glutathione S-transferase A-like (XP_017275465.1) in Kryptolebias marmoratus

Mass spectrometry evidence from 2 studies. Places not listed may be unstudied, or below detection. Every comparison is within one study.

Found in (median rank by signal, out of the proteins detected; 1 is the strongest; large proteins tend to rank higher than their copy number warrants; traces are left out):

brain	#240 of 810 (1 study)
liver	#360 of 800 (1 study)
forebrain	#650 of 1200 (1 study)